# Rattus norvegicus Plrg1 Pleiotropic regulator 1

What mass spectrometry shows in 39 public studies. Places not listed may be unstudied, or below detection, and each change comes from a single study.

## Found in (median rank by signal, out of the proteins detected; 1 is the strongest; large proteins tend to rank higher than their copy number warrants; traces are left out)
- thymus  no. 580 of 3800 (1 study)
- INS-1 cells  no. 980 of 5000 (1 study)
- INS-1 832/13 cells  no. 800 of 3200 (1 study)
- bone marrow mesenchymal stromal cells  no. 1400 of 7300 (1 study)
- R28 cells  no. 1000 of 4200 (1 study)
- heart primordium  no. 1400 of 7200 (1 study)
- astrocytes  no. 1100 of 3700 (1 study)
- primitive heart tube  no. 1700 of 7100 (1 study)
- atrial cardiomyocytes  no. 1400 of 4400 (1 study)
- oligodendrocyte precursor cells  no. 1400 of 3400 (1 study)
- C6 cells  no. 910 of 1300 (1 study)
- spermatids  no. 1700 of 4200 (1 study)
- spermatocytes  no. 1900 of 4300 (1 study)
- trigeminal ganglion  no. 2000 of 4800 (1 study)
- RCS cells  no. 1700 of 3400 (1 study)
- NR8383 cells  no. 2400 of 6000 (1 study)
- testis  no. 1700 of 3000 (4 studies, 1500 to 2200)
- INS-1E cells  no. 3400 of 10000 (1 study)
- PC12 cells  no. 2000 of 3600 (1 study)
- cultured neuronal cells  no. 2700 of 6300 (1 study)
- Sertoli cells  no. 2400 of 4400 (1 study)
- cortical neurons  no. 2600 of 4700 (1 study)
- medial prefrontal cortex  no. 2600 of 4500 (1 study)
- lateral septum  no. 2600 of 3800 (1 study)
- kidney  no. 3600 of 7300 (3 studies, 1600 to 4900)
- liver  no. 2900 of 4600 (3 studies, 2300 to 4400)
- glomerulus  no. 3400 of 6200 (1 study)
- frontal cortex  no. 3500 of 6700 (1 study)
- neurointermediate lobe of pituitary  no. 3700 of 7400 (2 studies, 2900 to 4600)
- kidney tubules  no. 3400 of 5900 (1 study)
- lung  no. 3200 of 5100 (3 studies, 1800 to 4400)
- heart  no. 3900 of 6500 (2 studies, 3700 to 4100)
- cardiomyocytes  no. 3600 of 5500 (1 study)
- hippocampus  no. 5200 of 8000 (3 studies, 3000 to 5500)

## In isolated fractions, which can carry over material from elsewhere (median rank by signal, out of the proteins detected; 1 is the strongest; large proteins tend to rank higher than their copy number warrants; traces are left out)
- forebrain, nucleus  no. 110 of 850 (1 study)
- INS-1E cells, nucleus  no. 1400 of 9300 (1 study)
- INS-1E cells, membranes  no. 2000 of 9300 (1 study)

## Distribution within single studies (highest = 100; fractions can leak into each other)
- testis 100, lung 50, skeletal muscle 40, kidney 37
- fractions of INS-1E cells: nucleus 100, membranes 45, whole 23, cytoplasm 3

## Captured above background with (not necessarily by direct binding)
- Flag-TSC22D1 pull-down vs Flag vector control, both at 2 mM glucose, in anti-FLAG pull-downs from rat INS-1E cells transfected with Flag-TSC22D1 or empty Flag vector vs anti-FLAG pull-downs from rat INS-1E cells transfected with empty Flag vector: 3.2x (n=3)

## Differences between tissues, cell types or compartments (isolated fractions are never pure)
- cytoplasm vs total lysate, in Rattus norvegicus INS-1E cells: 12x lower (n=3)
- membrane fraction vs total lysate, in Rattus norvegicus INS-1E cells: 1.6x higher (n=3)
- nucleus vs total lysate, in Rattus norvegicus INS-1E cells: 4.1x higher (n=3)
- testis vs kidney, in Rattus norvegicus: 2.7x higher (n=4)